## Homo sapiens RAD21L1 Double-strand-break repair protein rad21-like protein 1

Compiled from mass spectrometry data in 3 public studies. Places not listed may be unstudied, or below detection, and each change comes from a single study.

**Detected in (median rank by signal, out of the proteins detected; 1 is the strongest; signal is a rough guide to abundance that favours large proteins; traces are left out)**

- ventricular zone — rank 1200 of 2600 (1 study)
- cortical plate — rank 1500 of 2600 (1 study)
- medulloblastoma — rank 4600 of 7200 (1 study)

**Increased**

- day 10 vs day 1 of differentiation, with IGF1, in primary human myotubes differentiated in culture from skeletal muscle myoblasts in serum-free medium: quantified only in +IGF1 day 10 (n=4)